Rattus norvegicus Pla2g6 85/88 kDa calcium-independent phospholipase A2

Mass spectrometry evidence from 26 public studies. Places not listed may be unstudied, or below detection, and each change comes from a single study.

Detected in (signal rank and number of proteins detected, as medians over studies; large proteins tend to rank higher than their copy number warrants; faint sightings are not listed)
- PC12 cells: rank 900 of 3900 (1 study)
- spermatids: rank 990 of 4200 (1 study)
- spermatocytes: rank 1300 of 4300 (1 study)
- testis: rank 1300 of 3000 (4 studies, 1100 to 1500)
- cerebral cortex: rank 1700 of 3900 (1 study)
- lateral septum: rank 2200 of 3800 (1 study)
- INS-1 cells: rank 2600 of 5000 (1 study)
- spinal cord: rank 3200 of 6600 (3 studies, 1200 to 3400)
- heart: rank 3400 of 6500 (2 studies, 2700 to 4000)
- neurointermediate lobe of pituitary: rank 3600 of 7400 (2 studies, 2500 to 4700)
- kidney: rank 3000 of 5100 (2 studies, 1800 to 4200)
- INS-1E cells: rank 4300 of 10000 (1 study)
- hippocampus: rank 3900 of 8000 (3 studies, 2600 to 5000)
- trigeminal ganglion: rank 3000 of 4800 (1 study)
- kidney tubules: rank 3800 of 5900 (1 study)
- bone marrow mesenchymal stromal cells: rank 4900 of 7300 (1 study)

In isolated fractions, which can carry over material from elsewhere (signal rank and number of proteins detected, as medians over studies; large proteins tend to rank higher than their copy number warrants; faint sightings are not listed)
- brain, synaptic vesicles: rank 600 of 3200 (1 study)

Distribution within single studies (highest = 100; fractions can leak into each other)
- testis 100, kidney 29, lung 16, brain 15
- testis 100, kidney 19, lung 16

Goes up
- membrane-enriched fraction of rat L6 myoblast cell line differentiated into myotubes | 3 days of differentiation vs undifferentiated myoblasts | 1.6× (n=3)
- membrane-enriched fraction of rat L6 myoblast cell line differentiated into myotubes | 7-day myotubes vs undifferentiated myoblasts | 1.6× (n=3)

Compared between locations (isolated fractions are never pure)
- Rattus norvegicus brain | synaptic vesicle fraction vs synaptosome fraction | 7.9× higher (n=3)
- Rattus norvegicus INS-1E cells | cytoplasm vs total lysate | 2.5× lower (n=3)
- Rattus norvegicus INS-1E cells | nucleus vs total lysate | 1.9× lower (n=3)
- Rattus norvegicus | testis vs liver, both fresh frozen | quantified only in testis frozen (n=4)
- Rattus norvegicus | testis vs kidney | 5.4× higher (n=4)